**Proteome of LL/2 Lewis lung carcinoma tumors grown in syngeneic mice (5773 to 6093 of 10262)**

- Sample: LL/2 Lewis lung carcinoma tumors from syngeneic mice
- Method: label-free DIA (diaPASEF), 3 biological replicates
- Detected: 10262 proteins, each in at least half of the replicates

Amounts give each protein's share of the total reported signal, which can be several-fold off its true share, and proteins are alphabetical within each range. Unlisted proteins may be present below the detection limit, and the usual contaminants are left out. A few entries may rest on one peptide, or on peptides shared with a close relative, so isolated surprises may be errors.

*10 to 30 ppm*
- Aamdc (Mth938 domain-containing protein) [Q8R0P4]
- Abcb11 (Bile salt export pump) [Q9QY30]
- Aldoc (Fructose-bisphosphate aldolase C) [P05063]
- Ano1 (Anoctamin-1) [Q8BHY3]
- Ap5b1 (AP-5 complex subunit beta-1) [Q3TAP4]
- Apoc1 (Apolipoprotein C-I) [P34928]
- Arfip2 (Arfaptin-2) [Q8K221]
- Arhgef28 (Rho guanine nucleotide exchange factor 28) [P97433]
- Arid2 (AT-rich interactive domain-containing protein 2) [E9Q7E2]
- Ascc2 (Activating signal cointegrator 1 complex subunit 2) [Q91WR3]
- Atf1 (Cyclic AMP-dependent transcription factor ATF-1) [P81269]
- Atg101 (Autophagy-related protein 101) [Q9D8Z6]
- Atg12 (Ubiquitin-like protein ATG12) [Q9CQY1]
- Atn1 (Atrophin-1) [O35126]
- Atp2b4 (Plasma membrane calcium-transporting ATPase 4) [Q6Q477]
- B4galt5 (Beta-1,4-galactosyltransferase 5) [Q9JMK0]
- Basp1 (Brain acid soluble protein 1) [Q91XV3]
- Bbln (Bublin coiled-coil protein) [P58686]
- Bbs7 (BBSome complex member BBS7) [Q8K2G4]
- Bscl2 (Seipin) [Q9Z2E9]
- Btk (Tyrosine-protein kinase BTK) [P35991]
- C5 (Complement C5) [P06684]
- Ca5b (Carbonic anhydrase 5B, mitochondrial) [Q9QZA0]
- Cacna2d1 (Voltage-dependent calcium channel subunit alpha-2/delta-1) [O08532]
- Calhm2 (Calcium homeostasis modulator protein 2) [Q8VEC4]
- Casp2 (Caspase-2) [P29594]
- Ccdc43 (Coiled-coil domain-containing protein 43) [Q9CR29]
- Ccdc59 (Thyroid transcription factor 1-associated protein 26) [Q8R2N0]
- Ccnb2 (G2/mitotic-specific cyclin-B2) [P30276]
- Cd34 (Hematopoietic progenitor cell antigen CD34) [Q64314]
- Cdc27 (Cell division cycle protein 27 homolog) [A2A6Q5]
- Cdc42ep1 (Cdc42 effector protein 1) [Q91W92]
- Cdc42ep5 (Cdc42 effector protein 5) [Q9Z0X0]
- Clec4a (C-type lectin domain family 4 member A) [Q9QZ15]
- Clk1 (Dual specificity protein kinase CLK1) [P22518]
- Col5a2 (Collagen alpha-2(V) chain) [Q3U962]
- Commd6 (COMM domain-containing protein 6) [Q3V4B5]
- Cox10 (Protoheme IX farnesyltransferase, mitochondrial) [Q8CFY5]
- Cox7a1 (Cytochrome c oxidase subunit 7A1, mitochondrial) [P56392]
- Crot (Peroxisomal carnitine O-octanoyltransferase) [Q9DC50]
- Cthrc1 (Collagen triple helix repeat-containing protein 1) [Q9D1D6]
- Cyp2e1 (Cytochrome P450 2E1) [Q05421]
- Cyria (CYFIP-related Rac1 interactor A) [Q8BHZ0]
- Dlgap5 (Disks large-associated protein 5) [Q8K4R9]
- Dock6 (Dedicator of cytokinesis protein 6) [Q8VDR9]
- Dusp12 (Dual specificity protein phosphatase 12) [Q9D0T2]
- Entpd6 (Ectonucleoside triphosphate diphosphohydrolase 6) [Q3U0P5]
- Epg5 (Ectopic P granules protein 5 homolog) [Q80TA9]
- Epx (Eosinophil peroxidase) [P49290]
- Ercc4 (DNA repair endonuclease XPF) [Q9QZD4]
- Etnk1 (Ethanolamine kinase 1) [Q9D4V0]
- Extl3 (Exostosin-like 3) [Q9WVL6]
- Fam210b (Protein FAM210B, mitochondrial) [Q9D8B6]
- Fastkd5 (FAST kinase domain-containing protein 5, mitochondrial) [Q7TMV3]
- Fig4 (Polyphosphoinositide phosphatase) [Q91WF7]
- Frmd4a (FERM domain-containing protein 4A) [Q8BIE6]
- Garnl3 (GTPase-activating Rap/Ran-GAP domain-like protein 3) [Q3V0G7]
- Gcc2 (GRIP and coiled-coil domain-containing protein 2) [Q8CHG3]
- Gcnt1 (Beta-1,3-galactosyl-O-glycosyl-glycoprotein beta-1,6-N-acetylglucosaminyltransferase) [Q09324]
- Ggta1 (N-acetyllactosaminide alpha-1,3-galactosyltransferase) [P23336]
- Gulp1 (PTB domain-containing engulfment adapter protein 1) [Q8K2A1]
- H1-2 (Histone H1.2) [P15864]
- Haus7 (HAUS augmin-like complex subunit 7) [Q8BKT8]
- Haus8 (HAUS augmin-like complex subunit 8) [Q99L00]
- Hexim2 (Protein HEXIM2) [Q3TVI4]
- Hint3 (Adenosine 5'-monophosphoramidase HINT3) [Q9CPS6]
- Hjurp (Holliday junction recognition protein) [Q6PG16]
- Hnmt (Histamine N-methyltransferase) [Q91VF2]
- Igkv5-48 (Immunoglobulin kappa variable 5-48) [P01642]
- Incenp (Inner centromere protein) [Q9WU62]
- Junb (Transcription factor JunB) [P09450]
- Kank3 (KN motif and ankyrin repeat domain-containing protein 3) [Q9Z1P7]
- Kat2a (Histone acetyltransferase KAT2A) [Q9JHD2]
- Kdm3a (Lysine-specific demethylase 3A) [Q6PCM1]
- Klkb1 (Plasma kallikrein) [P26262]
- Lpin1 (Phosphatidate phosphatase LPIN1) [Q91ZP3]
- Ltv1 (Protein LTV1 homolog) [Q6NSQ7]
- Maff (Transcription factor MafF) [O54791]
- Map2k6 (Dual specificity mitogen-activated protein kinase kinase 6) [P70236]
- Mapk7 (Mitogen-activated protein kinase 7) [Q9WVS8]
- Mapkapk3 (MAP kinase-activated protein kinase 3) [Q3UMW7]
- Mblac2 (Acyl-coenzyme A thioesterase MBLAC2) [Q8BL86]
- Mepce (7SK snRNA methylphosphate capping enzyme) [Q8K3A9]
- Mgat4a (Alpha-1,3-mannosyl-glycoprotein 4-beta-N-acetylglucosaminyltransferase A) [Q812G0]
- Mpv17 (Mitochondrial inner membrane protein Mpv17) [P19258]
- Mpzl1 (Myelin protein zero-like protein 1) [Q3TEW6]
- Myh7b (Myosin-7B) [A2AQP0]
- Myo7a (Unconventional myosin-VIIa) [P97479]
- Ncapd3 (Condensin-2 complex subunit D3) [Q6ZQK0]
- Necap1 (Adaptin ear-binding coat-associated protein 1) [Q9CR95]
- Nfx1 (Transcriptional repressor NF-X1) [B1AY10]
- Nhlrc3 (NHL repeat-containing protein 3) [Q8CCH2]
- Orc1 (Origin recognition complex subunit 1) [Q9Z1N2]
- Osgepl1 (tRNA N6-adenosine threonylcarbamoyltransferase, mitochondrial) [Q6PEB4]
- P03976 (Ig kappa chain V-II region 17S29.1)
- P3h4 (Endoplasmic reticulum protein SC65) [Q8K2B0]
- Pacsin3 (Protein kinase C and casein kinase II substrate protein 3) [Q99JB8]
- Palld (Palladin) [Q9ET54]
- Palm (Paralemmin-1) [Q9Z0P4]
- Pals1 (Protein PALS1) [Q9JLB2]
- Pam (Peptidyl-glycine alpha-amidating monooxygenase) [P97467]
- Parp10 (Protein mono-ADP-ribosyltransferase PARP10) [Q8CIE4]
- Pfn2 (Profilin-2) [Q9JJV2]
- Pigh (Phosphatidylinositol N-acetylglucosaminyltransferase subunit H) [Q5M9N4]
- Pigx (GPI alpha-1,4-mannosyltransferase I, stabilizing subunit) [Q99LV7]
- Pkd2 (Polycystin-2) [O35245]
- Pld1 (Phospholipase D1) [Q9Z280]
- Plxna2 (Plexin-A2) [P70207]
- Pold3 (DNA polymerase delta subunit 3) [Q9EQ28]
- Pptc7 (Protein phosphatase PTC7 homolog) [Q6NVE9]
- Prorsd1 (Prolyl-tRNA synthetase associated domain-containing protein 1) [Q9D820]
- Psmg4 (Proteasome assembly chaperone 4) [P0C7N9]
- Ptgs2 (Prostaglandin G/H synthase 2) [Q05769]
- Ptprcap (Protein tyrosine phosphatase receptor type C-associated protein) [Q64697]
- Pus3 (tRNA pseudouridine(38/39) synthase) [Q9JI38]
- Pxk (PX domain-containing protein kinase-like protein) [Q8BX57]
- Q6PIU9 (Uncharacterized protein FLJ45252 homolog)
- Rbbp6 (E3 ubiquitin-protein ligase RBBP6) [P97868]
- Rbm33 (RNA-binding protein 33) [Q9CXK9]
- Relb (Transcription factor RelB) [Q04863]
- Rin2 (Ras and Rab interactor 2) [Q9D684]
- Riox1 (Ribosomal oxygenase 1) [Q9JJF3]
- Rnf13 (E3 ubiquitin-protein ligase RNF13) [O54965]
- Robo1 (Roundabout homolog 1) [O89026]
- Rps6ka1 (Ribosomal protein S6 kinase alpha-1) [P18653]
- Rwdd4 (RWD domain-containing protein 4) [Q9CPR1]
- Sav1 (Protein salvador homolog 1) [Q8VEB2]
- Sbno2 (Protein strawberry notch homolog 2) [Q7TNB8]
- Sco1 (Protein SCO1 homolog, mitochondrial) [Q5SUC9]
- Scrn1 (Secernin-1) [Q9CZC8]
- Sdf2 (Stromal cell-derived factor 2) [Q9DCT5]
- Selenoo (Protein adenylyltransferase SelO, mitochondrial) [Q9DBC0]
- Sipa1l2 (Signal-induced proliferation-associated 1-like protein 2) [Q80TE4]
- Slc15a4 (Solute carrier family 15 member 4) [Q91W98]
- Smarcal1 (SWI/SNF-related matrix-associated actin-dependent regulator of chromatin subfamily A-like protein 1) [Q8BJL0]
- Smndc1 (Survival of motor neuron-related-splicing factor 30) [Q8BGT7]
- Snx18 (Sorting nexin-18) [Q91ZR2]
- Spast (Spastin) [Q9QYY8]
- Spg11 (Spatacsin) [Q3UHA3]
- Stx3 (Syntaxin-3) [Q64704]
- Tbl1xr1 (F-box-like/WD repeat-containing protein TBL1XR1) [Q8BHJ5]
- Tcf7l2 (Transcription factor 7-like 2) [Q924A0]
- Tead1 (Transcriptional enhancer factor TEF-1) [P30051]
- Tenm4 (Teneurin-4) [Q3UHK6]
- Tfe3 (Transcription factor E3) [Q64092]
- Tgfb1 (Transforming growth factor beta-1 proprotein) [P04202]
- Thap11 (THAP domain-containing protein 11) [Q9JJD0]
- Thbs2 (Thrombospondin-2) [Q03350]
- Tlr3 (Toll-like receptor 3) [Q99MB1]
- Tmcc3 (Transmembrane and coiled-coil domain protein 3) [Q8R310]
- Tmem263 (Transmembrane protein 263) [Q9DAM7]
- Tnfaip8l1 (Tumor necrosis factor alpha-induced protein 8-like protein 1) [Q8K288]
- Tnip1 (TNFAIP3-interacting protein 1) [Q9WUU8]
- Trim14 (Tripartite motif-containing protein 14) [Q8BVW3]
- Tstd3 (Thiosulfate sulfurtransferase/rhodanese-like domain-containing protein 3) [Q9D0B5]
- Ttc7a (Tetratricopeptide repeat protein 7A) [Q8BGB2]
- Tti1 (TELO2-interacting protein 1 homolog) [Q91V83]
- Ubap2 (Ubiquitin-associated protein 2) [Q91VX2]
- Ubash3b (Ubiquitin-associated and SH3 domain-containing protein B) [Q8BGG7]
- Ube2b (Ubiquitin-conjugating enzyme E2 B) [P63147]
- Ubr7 (Putative E3 ubiquitin-protein ligase UBR7) [Q8BU04]
- Uhrf2 (E3 ubiquitin-protein ligase UHRF2) [Q7TMI3]
- Unk (RING finger protein unkempt homolog) [Q8BL48]
- Usf2 (Upstream stimulatory factor 2) [Q64705]
- Usp16 (Ubiquitin carboxyl-terminal hydrolase 16) [Q99LG0]
- Wdr37 (WD repeat-containing protein 37) [Q8CBE3]
- Wfs1 (Wolframin) [P56695]
- Ythdc2 (3'-5' RNA helicase YTHDC2) [B2RR83]
- Zfyve27 (Protrudin) [Q3TXX3]
- Znf865 (Zinc finger protein 865) [Q3U3I9]
- Zranb2 (Zinc finger Ran-binding domain-containing protein 2) [Q9R020]

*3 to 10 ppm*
- Abhd13 (Protein ABHD13) [Q80UX8]
- Acss1 (Acetyl-coenzyme A synthetase 2-like, mitochondrial) [Q99NB1]
- Acvr1 (Activin receptor type-1) [P37172]
- Adhfe1 (Hydroxyacid-oxoacid transhydrogenase, mitochondrial) [Q8R0N6]
- Anapc16 (Anaphase-promoting complex subunit 16) [Q9CPV2]
- Ankrd10 (Ankyrin repeat domain-containing protein 10) [Q99LW0]
- Ap5z1 (AP-5 complex subunit zeta-1) [Q3U829]
- Arsb (Arylsulfatase B) [P50429]
- Bod1l (Biorientation of chromosomes in cell division protein 1-like 1) [E9Q6J5]
- Brd9 (Bromodomain-containing protein 9) [Q3UQU0]
- Cdc45 (Cell division control protein 45 homolog) [Q9Z1X9]
- Cfap418 (Cilia- and flagella-associated protein 418) [Q3UJP5]
- Chd8 (Chromodomain-helicase-DNA-binding protein 8) [Q09XV5]
- Cnot6l (CCR4-NOT transcription complex subunit 6-like) [Q8VEG6]
- Cox11 (Cytochrome c oxidase assembly protein COX11, mitochondrial) [Q6P8I6]
- Csf2ra (Granulocyte-macrophage colony-stimulating factor receptor subunit alpha) [Q00941]
- Dffa (DNA fragmentation factor subunit alpha) [O54786]
- Dgkz (Diacylglycerol kinase zeta) [Q80UP3]
- Dnajb14 (DnaJ homolog subfamily B member 14) [Q149L6]
- Dok3 (Docking protein 3) [Q9QZK7]
- Drosha (Ribonuclease 3) [Q5HZJ0]
- Ecm1 (Extracellular matrix protein 1) [Q61508]
- Eef2k (Eukaryotic elongation factor 2 kinase) [O08796]
- Eipr1 (EARP and GARP complex-interacting protein 1) [Q8K0G5]
- Elk3 (ETS domain-containing protein Elk-3) [P41971]
- Entpd3 (Ectonucleoside triphosphate diphosphohydrolase 3) [Q8BFW6]
- Eps8l2 (Epidermal growth factor receptor kinase substrate 8-like protein 2) [Q99K30]
- Ercc2 (General transcription and DNA repair factor IIH helicase subunit XPD) [O08811]
- F8a1 (40-kDa huntingtin-associated protein) [Q00558]
- Fancd2 (Fanconi anemia group D2 protein homolog) [Q80V62]
- Fbln1 (Fibulin-1) [Q08879]
- Fhad1 (Forkhead-associated domain-containing protein 1) [A6PWD2]
- Fkbp7 (Peptidyl-prolyl cis-trans isomerase FKBP7) [O54998]
- Fra10ac1 (Protein FRA10AC1 homolog) [Q8BP78]
- Frmd6 (FERM domain-containing protein 6) [Q8C0V9]
- Fyco1 (FYVE and coiled-coil domain-containing protein 1) [Q8VDC1]
- Gga2 (ADP-ribosylation factor-binding protein GGA2) [Q6P5E6]
- Gna12 (Guanine nucleotide-binding protein subunit alpha-12) [P27600]
- Gpalpp1 (GPALPP motifs-containing protein 1) [Q69ZC8]
- Hacl1 (2-hydroxyacyl-CoA lyase 1) [Q9QXE0]
- Hbb-bh1 (Hemoglobin subunit beta-H1) [P04444]
- Hdhd5 (Haloacid dehalogenase-like hydrolase domain-containing 5) [Q91WM2]
- Hycc1 (Hyccin) [Q6P9N1]
- Il10rb (Interleukin-10 receptor subunit beta) [Q61190]
- Il2rg (Cytokine receptor common subunit gamma) [P34902]
- Inhca (Inhibitor of carbonic anhydrase) [Q9DBD0]
- Inpp5b (Type II inositol 1,4,5-trisphosphate 5-phosphatase) [Q8K337]
- Ints12 (Integrator complex subunit 12) [Q9D168]
- Isca1 (Iron-sulfur cluster assembly 1 homolog, mitochondrial) [Q9D924]
- Itih1 (Inter-alpha-trypsin inhibitor heavy chain H1) [Q61702]
- Jak3 (Tyrosine-protein kinase JAK3) [Q62137]
- Kat6b (Histone acetyltransferase KAT6B) [Q8BRB7]
- Kdm5a (Lysine-specific demethylase 5A) [Q3UXZ9]
- Khdc4 (KH homology domain-containing protein 4) [Q3TCX3]
- Kif1b (Kinesin-like protein KIF1B) [Q60575]
- Lama3 (Laminin subunit alpha-3) [Q61789]
- Leng8 (Leukocyte receptor cluster member 8 homolog) [Q8CBY3]
- Lmbrd2 (G-protein coupled receptor-associated protein LMBRD2) [Q8C561]
- Lrrc14 (Leucine-rich repeat-containing protein 14) [Q8VC16]
- Manbal (Protein MANBAL) [Q9D8X0]
- Mccc2 (Methylcrotonoyl-CoA carboxylase beta chain, mitochondrial) [Q3ULD5]
- Med10 (Mediator of RNA polymerase II transcription subunit 10) [Q9CXU0]
- Mms22l (Protein MMS22-like) [B1AUR6]
- Mtmr12 (Myotubularin-related protein 12) [Q80TA6]
- Mtmr14 (Phosphatidylinositol-3,5-bisphosphate 3-phosphatase MTMR14) [Q8VEL2]
- Mul1 (Mitochondrial ubiquitin ligase activator of NFKB 1) [Q8VCM5]
- Naa40 (N-alpha-acetyltransferase 40) [Q8VE10]
- Nanp (N-acylneuraminate-9-phosphatase) [Q9CPT3]
- Nexn (Nexilin) [Q7TPW1]
- Nmnat3 (Nicotinamide/nicotinic acid mononucleotide adenylyltransferase 3) [Q99JR6]
- Nos3 (Nitric oxide synthase 3) [P70313]
- Nsl1 (Kinetochore-associated protein NSL1 homolog) [Q8K305]
- Nsmce2 (E3 SUMO-protein ligase NSE2) [Q91VT1]
- Nufip2 (FMR1-interacting protein NUFIP2) [Q5F2E7]
- Ogfod1 (Prolyl 3-hydroxylase OGFOD1) [Q3U0K8]
- Orc2 (Origin recognition complex subunit 2) [Q60862]
- Orm2 (Alpha-1-acid glycoprotein 2) [P07361]
- Otud7b (OTU domain-containing protein 7B) [B2RUR8]
- P01638 (Ig kappa chain V-V region L6)
- Pak4 (Serine/threonine-protein kinase PAK 4) [Q8BTW9]
- Palm3 (Paralemmin-3) [A2TJV2]
- Pex12 (Peroxisome assembly protein 12) [Q8VC48]
- Pgm2l1 (Glucose 1,6-bisphosphate synthase) [Q8CAA7]
- Phxr5 (Putative per-hexamer repeat protein 5) [P08399]
- Pithd1 (PITH domain-containing protein 1) [Q8BWR2]
- Plcl2 (Inactive phospholipase C-like protein 2) [Q8K394]
- Plscr4 (Phospholipid scramblase 4) [P58196]
- Polr3b (DNA-directed RNA polymerase III subunit RPC2) [P59470]
- Ppp1r13l (RelA-associated inhibitor) [Q5I1X5]
- Prkaa2 (5'-AMP-activated protein kinase catalytic subunit alpha-2) [Q8BRK8]
- Ptk2b (Protein-tyrosine kinase 2-beta) [Q9QVP9]
- Pus7l (Pseudouridylate synthase PUS7L) [Q8CE46]
- Q5XFZ0 (UPF0711 protein C18orf21 homolog)
- Q8C5K5 (Uncharacterized protein CXorf38 homolog)
- Q8R3Y5 (Uncharacterized protein C19orf47 homolog)
- Q9DAY5 (UPF0669 protein C6orf120 homolog)
- Rabgef1 (Rab5 GDP/GTP exchange factor) [Q9JM13]
- Rbm45 (RNA-binding protein 45) [Q8BHN5]
- Rictor (Rapamycin-insensitive companion of mTOR) [Q6QI06]
- Rilpl1 (RILP-like protein 1) [Q9JJC6]
- Rin1 (Ras and Rab interactor 1) [Q921Q7]
- Rint1 (RAD50-interacting protein 1) [Q8BZ36]
- Rnasek (Ribonuclease kappa) [Q8K3C0]
- Rnaset2a/Rnaset2b (Ribonuclease T2-A) [C0HKG5]
- Rnf145 (RING finger protein 145) [Q5SWK7]
- Rsad2 (S-adenosylmethionine-dependent nucleotide dehydratase RSAD2) [Q8CBB9]
- S1pr2 (Sphingosine 1-phosphate receptor 2) [P52592]
- Sash3 (SAM and SH3 domain-containing protein 3) [Q8K352]
- Serping1 (Plasma protease C1 inhibitor) [P97290]
- Setdb1 (Histone-lysine N-methyltransferase SETDB1) [O88974]
- Sfswap (Splicing factor, suppressor of white-apricot homolog) [Q3USH5]
- Shoc2 (Leucine-rich repeat protein SHOC-2) [O88520]
- Sirpa (Tyrosine-protein phosphatase non-receptor type substrate 1) [P97797]
- Ska2 (SKA complex subunit 2) [Q9CR46]
- Slbp (Histone RNA hairpin-binding protein) [P97440]
- Slc25a15 (Mitochondrial ornithine transporter 1) [Q9WVD5]
- Slc35b3 (Adenosine 3'-phospho 5'-phosphosulfate transporter 2) [Q922Q5]
- Slit2 (Slit homolog 2 protein) [Q9R1B9]
- Smarcd1 (SWI/SNF-related matrix-associated actin-dependent regulator of chromatin subfamily D member 1) [Q61466]
- Snap47 (Synaptosomal-associated protein 47) [Q8R570]
- Snx16 (Sorting nexin-16) [Q8C080]
- Sorcs2 (VPS10 domain-containing receptor SorCS2) [Q9EPR5]
- Spns1 (Protein spinster homolog 1) [Q8R0G7]
- Ssbp3 (Single-stranded DNA-binding protein 3) [Q9D032]
- Stard4 (StAR-related lipid transfer protein 4) [Q99JV5]
- Stk25 (Serine/threonine-protein kinase 25) [Q9Z2W1]
- Synrg (Synergin gamma) [Q5SV85]
- Tceal8 (Transcription elongation factor A protein-like 8) [Q9CZY2]
- Tlk1 (Serine/threonine-protein kinase tousled-like 1) [Q8C0V0]
- Tmed3 (Transmembrane emp24 domain-containing protein 3) [Q78IS1]
- Tmem104 (Transmembrane protein 104) [Q3TB48]
- Tmem222 (Transmembrane protein 222) [Q8BVA2]
- Tonsl (Tonsoku-like protein) [Q6NZL6]
- Trim27 (Zinc finger protein RFP) [Q62158]
- Tubgcp4 (Gamma-tubulin complex component 4) [Q9D4F8]
- Tulp3 (Tubby-related protein 3) [O88413]
- Tut4 (Terminal uridylyltransferase 4) [B2RX14]
- Twist2 (Twist-related protein 2) [Q9D030]
- Tyk2 (Non-receptor tyrosine-protein kinase TYK2) [Q9R117]
- Usp25 (Ubiquitin carboxyl-terminal hydrolase 25) [P57080]
- Usp36 (Ubiquitin carboxyl-terminal hydrolase 36) [B1AQJ2]
- Wac (WW domain-containing adapter protein with coiled-coil) [Q924H7]
- Wdr83 (WD repeat domain-containing protein 83) [Q9DAJ4]
- Wdr90 (WD repeat-containing protein 90) [Q6ZPG2]
- Zdhhc5 (Palmitoyltransferase ZDHHC5) [Q8VDZ4]
- Zmym4 (Zinc finger MYM-type protein 4) [A2A791]
- Zmynd11 (Zinc finger MYND domain-containing protein 11) [Q8R5C8]
- Znf277 (Zinc finger protein 277) [E9Q6D6]
- Znf771 (Zinc finger protein 771) [Q8BJ90]
- Znf830 (Zinc finger protein 830) [Q8R1N0]